At1g04820 (tubulin alpha-4 chain) in Arabidopsis thaliana

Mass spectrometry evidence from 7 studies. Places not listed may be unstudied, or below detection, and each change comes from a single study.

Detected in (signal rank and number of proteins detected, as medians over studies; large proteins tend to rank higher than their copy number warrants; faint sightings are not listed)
- leaf epidermis  #46 of 3700 (1 study)
- leaf epidermis (Arabidopsis thaliana with Fusarium graminearum)  #64 of 3600 (1 study)
- seedling (Arabidopsis thaliana with Actinacidiphila bryophytorum)  #180 of 2400 (1 study)
- seedling (Arabidopsis thaliana with Actinacidiphila cocklensis)  #180 of 2400 (1 study)

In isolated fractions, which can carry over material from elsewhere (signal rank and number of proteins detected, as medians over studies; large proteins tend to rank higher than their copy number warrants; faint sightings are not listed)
- cultured cells, clathrin-coated vesicles  #74 of 3400 (1 study)
- leaf, Golgi apparatus  #56 of 730 (1 study)

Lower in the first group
- leaves of hydroponically grown Arabidopsis thaliana plants carrying dexamethasone-inducible Agrobacterium ipt (DEX:IPT) | cold (5 °C, 7 days) in the dark vs 20 °C at standard light, both with dexamethasone | 2×
- seedlings of Arabidopsis thaliana Col-0 | 150 mM NaCl for 2 days vs untreated, in Col-0 | 2× (n=3)
- Arabidopsis thaliana plants | carbon starvation vs control with carbon, in atg5 knockout | 1.6× (n=4)
- Arabidopsis thaliana plants | carbon starvation vs control with carbon, in atg7 knockout | 1.6× (n=4)